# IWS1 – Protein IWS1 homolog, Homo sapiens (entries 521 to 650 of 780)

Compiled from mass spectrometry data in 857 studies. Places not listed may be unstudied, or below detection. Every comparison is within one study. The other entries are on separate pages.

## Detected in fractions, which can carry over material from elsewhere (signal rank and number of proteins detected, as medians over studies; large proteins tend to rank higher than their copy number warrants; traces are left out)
Huh7 cells, nucleus  #240 of 4200 (1 study)
Huh7 cells, cytoplasm  #770 of 5700 (1 study)
HEK293F cells, nucleus  #740 of 5100 (1 study)
KU812 cells, RNA-binding proteome  #390 of 1400 (1 study)
HEK293 cells, chromatin  #760 of 4500 (1 study)
fibroblasts, nucleus  #1100 of 6600 (1 study)
fibroblasts, nucleus (Homo sapiens with Murine respirovirus)  #1100 of 6600 (1 study)
HAP1 cells, nucleus  #690 of 2400 (1 study)
U2OS cells, microtubule-enriched residue  #760 of 2800 (1 study)
naive pluripotent stem cells, chromatin  #1500 of 5600 (1 study)
IMR-90 cells, insoluble fraction  #2100 of 7300 (1 study)

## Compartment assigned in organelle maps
nucleus  U2OS cells, NCI-H1568 cells, NCI-H1975 cells, NCI-H2009 cells, NCI-H727 cells, liver, SGBS adipocytes, SGBS preadipocytes, iNeurons

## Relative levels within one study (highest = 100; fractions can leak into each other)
bone cancer cell lines 100, endometrium cancer cell lines 75, biliary tract cancer cell lines 73, upper aerodigestive tract cancer cell lines 68, down to thyroid cancer cells 39
HCC1599 cells 100, HCC2157 cells 87, HCC1937 cells 64, SUM185PE cells 60, down to MDA-MB-231 cells 47
embryoid bodies 100, induced pluripotent stem cells 88, foreskin fibroblasts 50
THP-1 cells 100, Kasumi-1 cells 85, NB4 cells 85, U-937 cells 82, down to MOLM-13 cells 41
SU.86.86 cells 100, KYSE-270 cells 68, COR-L24 cells 53, TT cells 48
induced pluripotent stem cells 100, iPSC-derived endothelial cells 44, HUVEC 34
HuH-6 cells 100, Hep3B cells 90, PH5CH hepatocytes 82, HepG2 cells 80, down to SNU-387 cells 40
Panc 10.05 cells 100, AsPC-1 cells 93, SW1990 cells 63, HPAC cells 48, down to MIA PaCa-2 cells 19
Huh-6 cells 100, Hep3B cells 91, PH5CH cells 82, HepG2 cells 80, down to SNU-387 cells 39
A2780 cells 100, JHOC-5 cells 93, IGROV1 cells 83, NIH:OVCAR-3 cells 77, down to OVSAHO cells 49

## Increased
NS1 G184R vs NS1 G184 virus (dsRNA-binding mutant, F103/M106 background) [human A549 cells]: 2.5-fold (n=6)
HIV-1 and SARS-CoV-2 co-infection vs mock [primary human brain astrocytes cultured from healthy cortical tissue]: 1.3-fold (n=3)
triple-negative breast tumor vs matched adjacent non-tumor tissue [surgically resected breast tissue from patients with triple-negative breast cancer]: 2-fold (n=9)
colorectal cancer tumor vs adjacent normal tissue [colon tissue from colorectal cancer patients]: 1.6-fold (n=45)
POMGNT1 knockout vs wild type [human HEK293T cells]: 1.8-fold (n=5)
cysteine-free medium vs complete medium (24 h) [human HEK293T cells]: 1.7-fold (n=4)
iPSC 201B7 vs parental dermal fibroblasts [human induced pluripotent stem cells 201B7 vs human dermal fibroblasts HDF1388 in culture]: 2.6-fold (n=3)
day 7 of differentiation vs day 0 iPSCs [human Ff-I01 iPSCs differentiated into hepatocyte-like cells in 2D culture]: 1.5-fold (n=3)
hepatocellular carcinoma tumor vs adjacent non-tumor tissue [liver tissue from patients with hepatocellular carcinoma]: 2.6-fold (n=124)
large cell neuroendocrine carcinoma vs adenocarcinoma [early-stage non-small cell lung cancer tumours]: 1.6-fold (n=10)
doxycycline-induced expanded PABPN1 (Ala16) vs vehicle [cytosolic fraction of human MB135 myoblasts with inducible PABPN1 Ala16]: 1.9-fold (n=3)
WEHI-092 (6 h) vs DMSO [human MDA-MB-231 breast cancer cells]: 1.7-fold (n=5)
crenolanib plus HPI-1 combination vs DMSO control [human MOLM-14 acute myeloid leukemia cells]: 1.5-fold (n=3)
10-fold excess cysteine vs complete medium (24 h) [human SKBR3 cells]: 1.5-fold (n=3)
500 nM decitabine vs untreated [human SKOV3-IP1 ovarian cancer cells]: 1.6-fold (n=3)
chronic vs acute stimulation at day 6 [in vitro stimulated primary human T cells]: 1.9-fold (n=3)
chronic vs acute stimulation at day 8 [in vitro stimulated primary human T cells]: 1.8-fold (n=3)
H2O2 (20 min) vs untreated [chromatin fraction of human U2OS cells]: 1.9-fold (n=4)
H2O2 (60 min) vs untreated [chromatin fraction of human U2OS cells]: 1.8-fold (n=4)

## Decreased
6 Gy irradiation (48 h) vs untreated, in PBRM1 knockout cells [human 1BR3-hTERT immortalized fibroblasts]: 1.4-fold (n=2)
22Rv1 prostate cancer cells vs benign RWPE-1 cells, both in MEM [human 22Rv1 prostate cancer cells vs human RWPE-1 benign prostate epithelial cells]: 2-fold (n=3)
PR8 wild-type influenza A virus infection vs mock [human A549 cells]: 2-fold (n=6)
PR8 virus with NS1 F103/M106 infection vs mock [human A549 cells]: 2-fold (n=6)
cortical organoids (IDMA medium) vs undifferentiated iPSCs [10-week cortical organoids differentiated from human induced pluripotent stem cells vs human induced pluripotent stem cells (UCLiOO017-A-1 line)]: 2.6-fold (n=3)
cortical organoids (BrainPhys medium) vs undifferentiated iPSCs [10-week cortical organoids differentiated from human induced pluripotent stem cells vs human induced pluripotent stem cells (UCLiOO017-A-1 line)]: 4.4-fold (n=3)
90 days of differentiation vs undifferentiated stem cells [human neocortex-derived neuroepithelial stem cell cultures]: 2.8-fold (n=3)
rosiglitazone vs solvent control [adipocytes differentiated in culture from stromal vascular fraction cells of human subcutaneous adipose tissue]: 1.6-fold (n=7)
day 7 vs day 0 of differentiation [human imBMEP-A immortalized bone marrow erythroid progenitor cells]: 2.3-fold (n=8)
replicative senescent vs proliferative [NP-40-insoluble fraction of human IMR90 lung fibroblasts]: 1.6-fold (n=4)
Ngn2-induced neurons (18 days) vs hiPSCs [human hiPSC-derived Ngn2-induced neurons vs human hiPSCs]: 3-fold (n=2)
day 7 of neuronal induction vs undifferentiated iPSCs [human iPSC-derived cells carrying doxycycline-inducible NGN2, cultured feeder-free]: 1.7-fold (n=3)
day 14 of neuronal induction vs undifferentiated iPSCs [human iPSC-derived cells carrying doxycycline-inducible NGN2, cultured feeder-free]: 1.9-fold (n=3)
day 60 vs day 5 of maturation, wild type [human iPSC-derived cardiomyocytes]: 3.4-fold (n=3)
day 60 vs day 5 of maturation, cTnC D65A mutant [human iPSC-derived cardiomyocytes]: 4.6-fold (n=3)
iPSC-derived endothelial cells (day 21) vs undifferentiated iPSCs [human iPSC-derived endothelial cells vs human induced pluripotent stem cells]: 2.1-fold (n=3)
day 17 of differentiation vs day 0 [human induced pluripotent stem cells differentiated into keratinocytes in culture]: 1.7-fold (n=5)
day 7 of neuronal differentiation vs undifferentiated iPSCs [human KOLF2.1J iPSCs differentiated into neurons in culture]: 2.2-fold (n=5)
day 10 of neuronal differentiation vs undifferentiated iPSCs [human KOLF2.1J iPSCs differentiated into neurons in culture]: 3.2-fold (n=5)
day 14 of neuronal differentiation vs undifferentiated iPSCs [human KOLF2.1J iPSCs differentiated into neurons in culture]: 4.9-fold (n=5)
day 21 of neuronal differentiation vs undifferentiated iPSCs [human KOLF2.1J iPSCs differentiated into neurons in culture]: 5.4-fold (n=5)
day 28 of neuronal differentiation vs undifferentiated iPSCs [human KOLF2.1J iPSCs differentiated into neurons in culture]: 6.1-fold (n=5)
H1N1 (MOI 5, 48 h) vs mock infection [human iPSC-derived (KOLF2.1J) neurons differentiated for 21 days]: 1.9-fold (n=3)
chronic BRAF-inhibitor resistant vs parental, both DMSO-treated [human K029A melanoma cells]: 2-fold (n=3)
heat shock (0 h recovery) vs mock shock [NP-40-soluble proteins of human K562 cells]: 1.6-fold (n=3)
imatinib-resistant ImR vs parental K562, both drug-free [human K562 chronic myeloid leukemia cells and their imatinib-resistant derivative ImR]: 1.4-fold (n=4)
differentiation day 2 (48 h) vs proliferating myoblasts (day -1) [immortalized human KM155C25 skeletal muscle satellite cells]: 1.3-fold (n=3)
differentiation day 3 (72 h) vs proliferating myoblasts (day -1) [immortalized human KM155C25 skeletal muscle satellite cells]: 1.5-fold (n=3)
differentiation day 4 (96 h) vs proliferating myoblasts (day -1) [immortalized human KM155C25 skeletal muscle satellite cells]: 1.5-fold (n=3)
co-culture with neural progenitor cells vs spheroids alone [human MCF-7 breast cancer cells FACS-sorted from 3D spheroids]: 1.3-fold (n=4)
palbociclib (7 days) vs DMSO, in serum-containing medium [human MDA-MB-231 breast cancer cells]: 1.5-fold (n=2)
palbociclib (7 days) vs DMSO, serum-free medium for the last 24 h [human MDA-MB-231 breast cancer cells]: 1.5-fold (n=3)
day 10 vs day 1 of differentiation, without IGF1 [primary human myotubes differentiated in culture from skeletal muscle myoblasts in serum-free medium]: 2.6-fold (n=4)
day 10 vs day 1 of differentiation, with IGF1 [primary human myotubes differentiated in culture from skeletal muscle myoblasts in serum-free medium]: 3.8-fold (n=4)
PC3 prostate cancer cells vs benign RWPE-1 cells, both in MEM [human PC3 prostate cancer cells vs human RWPE-1 benign prostate epithelial cells]: 1.5-fold (n=3)
day 8 vs day 0 of neuronal induction, 2D culture [human ReNcell neural stem cells differentiated into neurons]: 1.7-fold (n=2)
day 18 vs day 0 of neuronal induction, 2D culture [human ReNcell neural stem cells differentiated into neurons]: 1.9-fold (n=2)
palbociclib alone (enlarged) vs palbociclib plus Torin1 for 6 days [human RPE1 cells arrested in G1 with palbociclib]: 1.5-fold (n=3)
PMA-differentiated M0 macrophages vs undifferentiated THP-1 monocytes [PMA-differentiated human THP-1 macrophages vs human THP-1 cells]: 1.6-fold (n=3)
aging vs control [human WI-38 fibroblast cells]: 1.9-fold

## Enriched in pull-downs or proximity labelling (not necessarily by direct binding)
KRAS G12V PhastID pull-down vs no-bait control [PhastID proximity-labeling streptavidin pull-downs from human A549 cells]: quantified only in KRAS G12V bait (n=3)
TCL1A antibody pull-down vs IgG isotype control [immunoprecipitates from human chronic lymphocytic leukemia cells vs immunoprecipitates from human B-cell lysates]: quantified only in CLL TCL1A IP (n=3)
mutant GFP-ELOF1 pull-down vs GFP alone, untreated [GFP pull-downs from chromatin-enriched fractions of human cells]: 5.2-fold (n=4)
His-VAPA pull-down vs His-GFP alone [His-tag pull-downs from cultured human cells]: 14-fold (n=4)
LNA phosphorothioate SSO pull-down vs beads alone [streptavidin bead pull-downs from lysates of differentiated human KM571 muscle cells]: quantified only in LNA SSO (n=3)
SpCas9-Flag pull-down vs negative control pull-down [anti-FLAG pull-downs from human DU145 cells]: 9.9-fold (n=3)
BirA*-ARGLU1 pull-down vs BirA* alone, both vehicle-treated [BioID streptavidin pull-downs of BirA*-ARGLU1 from human Flp-In T-REx 293 cells vs streptavidin pull-downs of BirA* control from human Flp-In T-REx 293 cells]: quantified only in ARGLU1 vehicle (n=2)
SRBD1-HA pull-down vs parental cells without HA tag [anti-HA pull-downs from formaldehyde-crosslinked human HAP1 cells]: 2-fold (n=4)
RNase H digestion of 28S rRNA vs no RNase H [UV-crosslinked human HCT116 cells, RNA-crosslinked proteins released by targeted RNase H digestion]: 2-fold (n=5)
CSA-mClover pull-down vs untagged parental cell pull-down, UV-irradiated cells [GFP-Trap pull-downs from chromatin-enriched extracts of human HCT116 cells]: 4.9-fold (n=2)
EYA4-APEX vs cytosolic APEX [APEX proximity-labelling streptavidin pull-downs from human HEK293 cells expressing mu-opioid receptor]: 4.7-fold (n=3)
anti-CCT3 IP vs mock IgG IP, nuclear fraction [pull-downs from the nuclear fraction of DSP-crosslinked human HEK293-F cells]: quantified only in nucleus CCT3 (n=4)
H1.2 pull-down vs empty beads [Strep-Tactin pull-downs from human HEK293T cell lysate]: 170-fold (n=3)
organic solvent extraction followed by Ti4+-IMAC capture vs total cell lysate [human 293T cells]: 16-fold (n=3)
TurboID-FOXQ1 pull-down vs TurboID alone [streptavidin pull-downs from human HEK293T cells expressing TurboID, treated with biotin]: quantified only in TurboID-FOXQ1 (n=4)
3xFLAG-DIDO3 pull-down vs empty vector [anti-FLAG pull-downs from human HEK293T cells transiently transfected with 3xFLAG constructs]: quantified only in DIDO3 (n=3)
3xFLAG-DIDO3 ΔN pull-down vs empty vector [anti-FLAG pull-downs from human HEK293T cells transiently transfected with 3xFLAG constructs]: quantified only in DIDO3 ΔN (n=3)
3xFLAG-DIDO3 ΔSPOC pull-down vs empty vector [anti-FLAG pull-downs from human HEK293T cells transiently transfected with 3xFLAG constructs]: quantified only in DIDO3 ΔSPOC (n=3)
CEP70 CC1-2 fragment pull-down vs RAF1 control pull-down [anti-FLAG pull-downs from human HEK293T cells transfected with N-terminal Strep-Flag-tagged constructs]: quantified only in CEP70 CC1-2 (n=6)
induced MC089-FLAG pull-down vs empty vector pull-down [anti-FLAG pull-downs from human HEK293T cells]: 2.4-fold (n=4)
GFP-PP1-NIPP1 pull-down vs GFP alone [anti-GFP pull-downs from human HEK293T cells]: quantified only in GFP-PP1-NIPP1 (n=3)
APEX2-lamin A fusion vs free APEX2 [streptavidin pull-downs of biotinylated proteins from live human HEK293T cells expressing APEX2 constructs]: 2.4-fold (n=4)
IRF9-TurboID vs TurboID-GFP, both with IFN-α2 for 20 min [streptavidin pull-downs of biotinylated proteins from human MRC-5/hTERT lung fibroblasts expressing TurboID fusions]: quantified only in IRF9 20 min (n=3)
miniTurbo-mCherry-p62 proximity labelling vs mCherry-p62 without miniTurbo [streptavidin pull-downs of biotinylated proteins from human RPE1 cells stably expressing mCherry-p62]: 2.9-fold (n=4)
NS5 BioID vs negative control [BioID proximity-labelled proteins from human T-REx HEK293 cells]: 8.7-fold (n=4)

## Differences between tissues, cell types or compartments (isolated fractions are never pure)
nucleus vs cytosol, resting cells [Homo sapiens CD4+ T cells]: 5.2-fold higher (n=3)
nucleus vs cytoplasm in mock-infected cells [Homo sapiens cultured cells]: 20-fold higher (n=4)
fibroblasts vs iPSCs [Homo sapiens]: 1.7-fold lower (n=3)
foreskin fibroblasts vs H9 embryonic stem cells [Homo sapiens]: 1.6-fold lower (n=3)
foreskin fibroblasts vs HS980 embryonic stem cells [Homo sapiens]: 1.6-fold lower (n=3)
nuclear vs cytoplasmic fraction, mock-infected [Homo sapiens foreskin fibroblasts]: 1.6-fold higher (n=3)
nuclear fraction vs cytoplasmic fraction [Homo sapiens HEK293F cells]: 5.3-fold higher (n=4)
hepatic stellate cells vs hepatocytes [Homo sapiens]: 4-fold higher (n=3)
HLE cells vs PH5CH hepatocytes [Homo sapiens]: 1.6-fold lower (n=3)
HUVECs vs iPSCs [Homo sapiens]: 2.7-fold lower (n=3)
neurites vs somata, wild-type ZNF804A [Homo sapiens iPSC-derived cortical neurons]: 3.7-fold lower (n=5)
CD44-negative GLAST-negative oligodendrocyte-like cells vs CD44-positive GLAST-positive astrocyte-like cells [sorted cells of the IDH1-mutant astrocytoma-derived line LGG275 after growth factor withdrawal]: 1.7-fold higher (n=3)
MoVes vs small EVs [extracellular vesicles from human MDA-MB-231 breast cancer cells]: 7-fold lower (n=3)
nucleus vs whole cell input [human neural stem cells]: 1.5-fold higher (n=4)
nucleus vs cytosol [human neural stem cells]: 1.6-fold higher (n=4)
RKO cells vs iPSCs [Homo sapiens]: 1.6-fold lower (n=3)
SCC-25 cells vs HSC-6 cells [Homo sapiens]: 1.6-fold lower (n=3)

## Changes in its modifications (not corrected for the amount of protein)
S157 phosphorylation (Q96ST2): cisplatin for 24 h vs untreated, V5 control cells [human OVCAR5 ovarian cancer cells]: 3-fold higher (n=4)
S157 phosphorylation (Q96ST2): cisplatin for 24 h vs untreated, V5-CT45 cells [human OVCAR5 ovarian cancer cells]: 2.8-fold higher (n=4)
S157 phosphorylation (Q96ST2): 4 days vs 0 min of differentiation [human pluripotent stem cells differentiating into cerebral organoids]: 1.5-fold higher (n=4)
S159 phosphorylation (Q96ST2): cisplatin for 24 h vs untreated, V5 control cells [human OVCAR5 ovarian cancer cells]: 3.3-fold higher (n=4)
S159 phosphorylation (Q96ST2): cisplatin for 24 h vs untreated, V5-CT45 cells [human OVCAR5 ovarian cancer cells]: 3.4-fold higher (n=4)
S196 phosphorylation (Q96ST2): pancreatic tumor vs non-tumor tissue [human pancreatic tissue]: 3.4-fold higher (n=15)
S196 phosphorylation (Q96ST2): LB-100 (4 µM, 12 h) vs untreated [human SW-480 colorectal adenocarcinoma cells]: 1.6-fold lower (n=4)